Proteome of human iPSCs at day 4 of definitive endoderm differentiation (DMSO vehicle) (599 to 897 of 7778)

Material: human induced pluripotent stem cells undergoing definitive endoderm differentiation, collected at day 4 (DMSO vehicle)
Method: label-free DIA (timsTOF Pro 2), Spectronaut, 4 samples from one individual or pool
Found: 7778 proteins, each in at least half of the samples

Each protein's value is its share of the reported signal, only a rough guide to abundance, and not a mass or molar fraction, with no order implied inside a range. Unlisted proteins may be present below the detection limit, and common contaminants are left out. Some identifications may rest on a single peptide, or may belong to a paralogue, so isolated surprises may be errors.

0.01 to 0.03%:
Gene name	Accession	Description
AACS	Q86V21	Acetoacetyl-CoA synthetase
ABCB6	Q9NP58	ATP-binding cassette sub-family B member 6
ACACA	Q13085	Acetyl-CoA carboxylase 1
ACP1	P24666	Low molecular weight phosphotyrosine protein phosphatase
ACTR1A	P61163	Alpha-centractin
ACTR2	P61160	Actin-related protein 2
ADD1	P35611	Alpha-adducin
ADH6	P28332	Alcohol dehydrogenase 6
ADSL	P30566	Adenylosuccinate lyase
AHSA1	O95433	Activator of 90 kDa heat shock protein ATPase homolog 1
AIMP2	Q13155	Aminoacyl tRNA synthase complex-interacting multifunctional protein 2
ALDH18A1	P54886	Delta-1-pyrroline-5-carboxylate synthase
ANP32B	Q92688	Acidic leucine-rich nuclear phosphoprotein 32 family member B
ANXA7	P20073	Annexin A7
AP1B1	Q10567	AP-1 complex subunit beta-1
AP2A1	O95782	AP-2 complex subunit alpha-1
AP2M1	Q96CW1	AP-2 complex subunit mu
APEH	P13798	Acylamino-acid-releasing enzyme
ARCN1	P48444	Coatomer subunit delta
ARID3B	Q8IVW6	AT-rich interactive domain-containing protein 3B
ARPC3	O15145	Actin-related protein 2/3 complex subunit 3
ARSL	P51690	Arylsulfatase L
ASNS	P08243	Asparagine synthetase [glutamine-hydrolyzing]
ATP1A2	P50993	Sodium/potassium-transporting ATPase subunit alpha-2
ATP1B3	P54709	Sodium/potassium-transporting ATPase subunit beta-3
ATP5F1C	P36542	ATP synthase F(1) complex subunit gamma, mitochondrial
ATP5ME	P56385	ATP synthase F(0) complex subunit e, mitochondrial
ATP5PD	O75947	ATP synthase peripheral stalk subunit d, mitochondrial
ATP6V1B2	P21281	V-type proton ATPase subunit B, brain isoform
B4GALT4	O60513	Beta-1,4-galactosyltransferase 4
BBS9	Q3SYG4	Protein PTHB1
BCLAF1	Q9NYF8	Bcl-2-associated transcription factor 1
BEND3	Q5T5X7	BEN domain-containing protein 3
BTF3	P20290	Transcription factor BTF3
BUB3	O43684	Mitotic checkpoint protein BUB3
CACYBP	Q9HB71	Calcyclin-binding protein
CALB1	P05937	Calbindin
CAPN1	P07384	Calpain-1 catalytic subunit
CAPRIN1	Q14444	Caprin-1
CARHSP1	Q9Y2V2	Calcium-regulated heat-stable protein 1
CARS1	P49589	Cysteine--tRNA ligase, cytoplasmic
CBR1	P16152	Carbonyl reductase [NADPH] 1
CBS	P35520	Cystathionine beta-synthase
CBX3	Q13185	Chromobox protein homolog 3
CDC5L	Q99459	Cell division cycle 5-like protein
CDK10	Q15131	Cyclin-dependent kinase 10
CDV3	Q9UKY7	Protein CDV3 homolog
CELF1	Q92879	CUGBP Elav-like family member 1
CENPT	Q96BT3	Centromere protein T
CHD4	Q14839	Chromodomain-helicase-DNA-binding protein 4
CKAP4	Q07065	Cytoskeleton-associated protein 4
CLPB	Q9H078	Mitochondrial disaggregase
CLPTM1	O96005	Putative lipid scramblase CLPTM1
CMAS	Q8NFW8	N-acylneuraminate cytidylyltransferase
CNN2	Q99439	Calponin-2
CNPY2	Q9Y2B0	Protein canopy homolog 2
COPG1	Q9Y678	Coatomer subunit gamma-1
COPZ1	P61923	Coatomer subunit zeta-1
CPN2	P22792	Carboxypeptidase N subunit 2
CPSF1	Q10570	Cleavage and polyadenylation specificity factor subunit 1
CRMP1	Q14194	Dihydropyrimidinase-related protein 1
CSK	P41240	Tyrosine-protein kinase CSK
CSTB	P04080	Cystatin-B
CTNNB1	P35222	Catenin beta-1
CTPS2	Q9NRF8	CTP synthase 2
CTTN	Q14247	Src substrate cortactin
DARS1	P14868	Aspartate--tRNA ligase, cytoplasmic
DDX1	Q92499	ATP-dependent RNA helicase DDX1
DDX18	Q9NVP1	ATP-dependent RNA helicase DDX18
DDX42	Q86XP3	ATP-dependent RNA helicase DDX42
DDX50	Q9BQ39	ATP-dependent RNA helicase DDX50
DERL1	Q9BUN8	Derlin-1
DHCR7	Q9UBM7	7-dehydrocholesterol reductase
DNAJC8	O75937	DnaJ homolog subfamily C member 8
DPYSL2	Q16555	Dihydropyrimidinase-related protein 2
DRG1	Q9Y295	Developmentally-regulated GTP-binding protein 1
DSE	Q9UL01	Dermatan-sulfate epimerase
DSP	P15924	Desmoplakin
DYNC1LI1	Q9Y6G9	Cytoplasmic dynein 1 light intermediate chain 1
ECHS1	P30084	Enoyl-CoA hydratase, mitochondrial
EFHD1	Q9BUP0	EF-hand domain-containing protein D1
EFTUD2	Q15029	116 kDa U5 small nuclear ribonucleoprotein component
EIF2A	Q9BY44	Eukaryotic translation initiation factor 2A
EIF2AK2	P19525	Interferon-induced, double-stranded RNA-activated protein kinase
EIF2S1	P05198	Eukaryotic translation initiation factor 2 subunit 1
EIF2S3	P41091	Eukaryotic translation initiation factor 2 subunit 3
EIF3B	P55884	Eukaryotic translation initiation factor 3 subunit B
EIF3D	O15371	Eukaryotic translation initiation factor 3 subunit D
EIF3L	Q9Y262	Eukaryotic translation initiation factor 3 subunit L
EIF3M	Q7L2H7	Eukaryotic translation initiation factor 3 subunit M
EIF4B	P23588	Eukaryotic translation initiation factor 4B
EIF4G3	O43432	Eukaryotic translation initiation factor 4 gamma 3
ELAVL2	Q12926	ELAV-like protein 2
ERH	P84090	Enhancer of rudimentary homolog
ERP44	Q9BS26	Endoplasmic reticulum resident protein 44
ESYT1	Q9BSJ8	Extended synaptotagmin-1
EWSR1	Q01844	RNA-binding protein EWS
FABP5	Q01469	Fatty acid-binding protein 5
FARSA	Q9Y285	Phenylalanine--tRNA ligase alpha subunit
FIP1L1	Q6UN15	Pre-mRNA 3'-end-processing factor FIP1
FKBP4	Q02790	Peptidyl-prolyl cis-trans isomerase FKBP4
FN1	P02751	Fibronectin
FSIP1	Q8NA03	Fibrous sheath-interacting protein 1
FTSJ3	Q8IY81	pre-rRNA 2'-O-ribose RNA methyltransferase FTSJ3
G3BP2	Q9UN86	Ras GTPase-activating protein-binding protein 2
G6PD	P11413	Glucose-6-phosphate 1-dehydrogenase
GART	P22102	Trifunctional purine biosynthetic protein adenosine-3
GATAD2A	Q86YP4	Transcriptional repressor p66-alpha
GCA	P28676	Grancalcin
GET3	O43681	ATPase GET3
GFPT1	Q06210	Glutamine--fructose-6-phosphate aminotransferase [isomerizing] 1
GLOD4	Q9HC38	Glyoxalase domain-containing protein 4
GMPS	P49915	GMP synthase [glutamine-hydrolyzing]
GNAI3	P08754	Guanine nucleotide-binding protein G(i) subunit alpha-3
GNPDA1	P46926	Glucosamine-6-phosphate deaminase 1
GPX1	P07203	Glutathione peroxidase 1
GTF2F1	P35269	General transcription factor IIF subunit 1
H1-10	Q92522	Histone H1.10
H1-2	P16403	Histone H1.2
H3-3A	P84243	Histone H3.3
HADHA	P40939	Trifunctional enzyme subunit alpha, mitochondrial
HADHB	P55084	Trifunctional enzyme subunit beta, mitochondrial
HARS1	P12081	Histidine--tRNA ligase, cytoplasmic
HAT1	O14929	Histone acetyltransferase type B catalytic subunit
HCFC1	P51610	Host cell factor 1
HDGF	P51858	Hepatoma-derived growth factor
HDGFL2	Q7Z4V5	Hepatoma-derived growth factor-related protein 2
HNRNPUL2	Q1KMD3	Heterogeneous nuclear ribonucleoprotein U-like protein 2
IDI1	Q13907	Isopentenyl-diphosphate Delta-isomerase 1
IFITM1	P13164	Interferon-induced transmembrane protein 1
IGF2BP2	Q9Y6M1	Insulin-like growth factor 2 mRNA-binding protein 2
IGF2BP3	O00425	Insulin-like growth factor 2 mRNA-binding protein 3
ILKAP	Q9H0C8	Integrin-linked kinase-associated serine/threonine phosphatase 2C
INTS11	Q5TA45	Integrator complex subunit 11
IPO4	Q8TEX9	Importin-4
IPO5	O00410	Importin-5
IPO7	O95373	Importin-7
IQGAP1	P46940	Ras GTPase-activating-like protein IQGAP1
ITGA5	P08648	Integrin alpha-5
KARS1	Q15046	Lysine--tRNA ligase
KDM1A	O60341	Lysine-specific histone demethylase 1A
KHDRBS1	Q07666	KH domain-containing, RNA-binding, signal transduction-associated protein 1
KIAA1143	Q96AT1	Uncharacterized protein KIAA1143
KIF5B	P33176	Kinesin-1 heavy chain
KIF5C	O60282	Kinesin heavy chain isoform 5C
LAMC1	P11047	Laminin subunit gamma-1
LARP1	Q6PKG0	La-related protein 1
LARS1	Q9P2J5	Leucine--tRNA ligase, cytoplasmic
LBR	Q14739	Delta(14)-sterol reductase LBR
LMAN1	P49257	Protein ERGIC-53
LMAN2	Q12907	Vesicular integral-membrane protein VIP36
LONP1	P36776	Lon protease homolog, mitochondrial
LRRC47	Q8N1G4	Leucine-rich repeat-containing protein 47
LRRK1	Q38SD2	Leucine-rich repeat serine/threonine-protein kinase 1
LSM6	P62312	U6 snRNA-associated Sm-like protein LSm6
LTA4H	P09960	Leukotriene A-4 hydrolase
MACROH2A1	O75367	Core histone macro-H2A.1
MANF	P55145	Mesencephalic astrocyte-derived neurotrophic factor
MARCKS	P29966	Myristoylated alanine-rich C-kinase substrate
MCM2	P49736	DNA replication licensing factor MCM2
MDK	P21741	Midkine
ME2	P23368	NAD-dependent malic enzyme, mitochondrial
MFAP1	P55081	Microfibrillar-associated protein 1
MFSD10	Q14728	Major facilitator superfamily domain-containing protein 10
MRPS18A	Q9NVS2	Large ribosomal subunit protein mL66
MTA2	O94776	Metastasis-associated protein MTA2
MTREX	P42285	Exosome RNA helicase MTR4
MYH11	P35749	Myosin-11
MYL6	P60660	Myosin light polypeptide 6
MYO15A	Q9UKN7	Unconventional myosin-XV
MYO1B	O43795	Unconventional myosin-Ib
NAE1	Q13564	NEDD8-activating enzyme E1 regulatory subunit
NANS	Q9NR45	N-acetylneuraminate-9-phosphate synthase
NDUFV2	P19404	NADH dehydrogenase [ubiquinone] flavoprotein 2, mitochondrial
NES	P48681	Nestin
NOL11	Q9H8H0	Nucleolar protein 11
NOL9	Q5SY16	Polynucleotide 5'-hydroxyl-kinase NOL9
NOMO2	Q5JPE7	BOS complex subunit NOMO2
NOP14	P78316	Nucleolar protein 14
NOP58	Q9Y2X3	Nucleolar protein 58
NSDHL	Q15738	Sterol-4-alpha-carboxylate 3-dehydrogenase, decarboxylating
NSUN2	Q08J23	RNA cytosine C(5)-methyltransferase NSUN2
NUP153	P49790	Nuclear pore complex protein Nup153
NUP93	Q8N1F7	Nuclear pore complex protein Nup93
OAT	P04181	Ornithine aminotransferase, mitochondrial
OGA	O60502	Protein O-GlcNAcase
OLA1	Q9NTK5	Obg-like ATPase 1
OSTC	Q9NRP0	Oligosaccharyltransferase complex subunit OSTC
PAN3	Q58A45	PAN2-PAN3 deadenylation complex subunit PAN3
PAPSS1	O43252	Bifunctional 3'-phosphoadenosine 5'-phosphosulfate synthase 1
PDCD5	O14737	Programmed cell death protein 5
PDE6D	O43924	Retinal rod rhodopsin-sensitive cGMP 3',5'-cyclic phosphodiesterase subunit delta
PDLIM7	Q9NR12	PDZ and LIM domain protein 7
PDXDC1	Q6P996	Pyridoxal-dependent decarboxylase domain-containing protein 1
PFAS	O15067	Phosphoribosylformylglycinamidine synthase
PFKL	P17858	ATP-dependent 6-phosphofructokinase, liver type
PFN2	P35080	Profilin-2
PGM1	P36871	Phosphoglucomutase-1
PGRMC1	O00264	Membrane-associated progesterone receptor component 1
PGRMC2	O15173	Membrane-associated progesterone receptor component 2
PHPT1	Q9NRX4	14 kDa phosphohistidine phosphatase
PLIN3	O60664	Perilipin-3
POLR2K	P53803	DNA-directed RNA polymerases I, II, and III subunit RPABC4
POR	P16435	NADPH--cytochrome P450 reductase
PPP1CC	P36873	Serine/threonine-protein phosphatase PP1-gamma catalytic subunit
PPP3CB	P16298	Serine/threonine-protein phosphatase 2B catalytic subunit beta isoform
PPP4R1	Q8TF05	Serine/threonine-protein phosphatase 4 regulatory subunit 1
PRMT8	Q9NR22	Protein arginine N-methyltransferase 8
PRPF19	Q9UMS4	Pre-mRNA-processing factor 19
PRPF8	Q6P2Q9	Pre-mRNA-processing-splicing factor 8
PRPSAP2	O60256	Phosphoribosyl pyrophosphate synthase-associated protein 2
PRSS33	Q8NF86	Serine protease 33
PSMB5	P28074	Proteasome subunit beta type-5
PSMC4	P43686	26S proteasome regulatory subunit 6B
PSMC6	P62333	26S proteasome regulatory subunit 10B
PSMD13	Q9UNM6	26S proteasome non-ATPase regulatory subunit 13
PSMD4	P55036	26S proteasome non-ATPase regulatory subunit 4
PSMD8	P48556	26S proteasome non-ATPase regulatory subunit 8
PSPC1	Q8WXF1	Paraspeckle component 1
QARS1	P47897	Glutamine--tRNA ligase
QPRT	Q15274	Nicotinate-nucleotide pyrophosphorylase [carboxylating]
RAB18	Q9NP72	Ras-related protein Rab-18
RABL3	Q5HYI8	Rab-like protein 3
RANBP2	P49792	E3 SUMO-protein ligase RanBP2
RFC5	P40937	Replication factor C subunit 5
RGPD8	O14715	RANBP2-like and GRIP domain-containing protein 8
RPL17	P18621	Large ribosomal subunit protein uL22
RPL35	P42766	Large ribosomal subunit protein uL29
RPL37A	P61513	Large ribosomal subunit protein eL43
RPLP1	P05386	Large ribosomal subunit protein P1
RPS21	P63220	Small ribosomal subunit protein eS21
RPS25	P62851	Small ribosomal subunit protein eS25
RRM2	P31350	Ribonucleoside-diphosphate reductase subunit M2
RSU1	Q15404	Ras suppressor protein 1
SAMM50	Q9Y512	Sorting and assembly machinery component 50 homolog
SARS1	P49591	Serine--tRNA ligase, cytoplasmic
SCCPDH	Q8NBX0	Saccharopine dehydrogenase-like oxidoreductase
SCFD1	Q8WVM8	Sec1 family domain-containing protein 1
SEC23A	Q15436	Protein transport protein Sec23A
SEC31A	O94979	Protein transport protein Sec31A
SECISBP2	Q96T21	Selenocysteine insertion sequence-binding protein 2
SEPTIN11	Q9NVA2	Septin-11
SEPTIN9	Q9UHD8	Septin-9
SF3A1	Q15459	Splicing factor 3A subunit 1
SF3A3	Q12874	Splicing factor 3A subunit 3
SH3GL1	Q99961	Endophilin-A2
SLC12A4	Q9UP95	Solute carrier family 12 member 4
SLC25A1	P53007	Tricarboxylate transport protein, mitochondrial
SMARCB1	Q12824	SWI/SNF-related matrix-associated actin-dependent regulator of chromatin subfamily B member 1
SNRNP200	O75643	U5 small nuclear ribonucleoprotein 200 kDa helicase
SNRPA	P09012	U1 small nuclear ribonucleoprotein A
SNRPA1	P09661	U2 small nuclear ribonucleoprotein A'
SNRPD1	P62314	Small nuclear ribonucleoprotein Sm D1
SNRPG	P62308	Small nuclear ribonucleoprotein G
SNU13	P55769	NHP2-like protein 1
SNX2	O60749	Sorting nexin-2
SOD1	P00441	Superoxide dismutase [Cu-Zn]
SQLE	Q14534	Squalene monooxygenase
SRP54	P61011	Signal recognition particle subunit SRP54
SRSF1	Q07955	Serine/arginine-rich splicing factor 1
SRSF9	Q13242	Serine/arginine-rich splicing factor 9
SSB	P05455	Lupus La protein
SSBP1	Q04837	Single-stranded DNA-binding protein, mitochondrial
SSR4	P51571	Translocon-associated protein subunit delta
STAT1	P42224	Signal transducer and activator of transcription 1-alpha/beta
STAU1	O95793	Double-stranded RNA-binding protein Staufen homolog 1
STRAP	Q9Y3F4	Serine-threonine kinase receptor-associated protein
SUB1	P53999	Activated RNA polymerase II transcriptional coactivator p15
SUMO1	P63165	Small ubiquitin-related modifier 1
TARDBP	Q13148	TAR DNA-binding protein 43
TCEA1	P23193	Transcription elongation factor A protein 1
TFG	Q92734	Protein TFG
TIMM8B	Q9Y5J9	Mitochondrial import inner membrane translocase subunit Tim8 B
TMED10	P49755	Transmembrane emp24 domain-containing protein 10
TMEM33	P57088	Transmembrane protein 33
TNPO1	Q92973	Transportin-1
TPP2	P29144	Tripeptidyl-peptidase 2
TRA2B	P62995	Transformer-2 protein homolog beta
TTLL12	Q14166	Tubulin--tyrosine ligase-like protein 12
TUBB3	Q13509	Tubulin beta-3 chain
TUBB4A	P04350	Tubulin beta-4A chain
TXNL1	O43396	Thioredoxin-like protein 1
UBA2	Q9UBT2	SUMO-activating enzyme subunit 2
UBAP2	Q5T6F2	Ubiquitin-associated protein 2
UBE2E2	Q96LR5	Ubiquitin-conjugating enzyme E2 E2
UBE2M	P61081	NEDD8-conjugating enzyme Ubc12
UFM1	P61960	Ubiquitin-fold modifier 1
UROD	P06132	Uroporphyrinogen decarboxylase
VAPA	Q9P0L0	Vesicle-associated membrane protein-associated protein A
VBP1	P61758	Prefoldin subunit 3
VDAC3	Q9Y277	Non-selective voltage-gated ion channel VDAC3
VPS35	Q96QK1	Vacuolar protein sorting-associated protein 35
VPS4B	O75351	Vacuolar protein sorting-associated protein 4B
VRTN	Q9H8Y1	Vertnin
WDR77	Q9BQA1	Methylosome protein WDR77
XRN2	Q9H0D6	5'-3' exoribonuclease 2
YARS1	P54577	Tyrosine--tRNA ligase, cytoplasmic
ZC3HAV1	Q7Z2W4	Zinc finger CCCH-type antiviral protein 1
ZFYVE16	Q7Z3T8	Zinc finger FYVE domain-containing protein 16